Plasmodium falciparum PF3D7_1147900 (Peroxisome assembly protein 22, putative)

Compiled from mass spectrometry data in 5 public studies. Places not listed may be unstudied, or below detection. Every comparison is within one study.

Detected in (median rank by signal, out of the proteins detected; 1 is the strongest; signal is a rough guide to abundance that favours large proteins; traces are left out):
stage V gametocytes | no. 1300 of 2300 (1 study)
asexual blood stage (Plasmodium falciparum with Homo sapiens) | no. 2100 of 5900 (1 study)
gametocytes | no. 1800 of 4300 (1 study)
cultured cells | no. 1800 of 3800 (2 studies, 1300 to 2200)
cultured cells (Plasmodium falciparum with Homo sapiens) | no. 1600 of 2600 (1 study)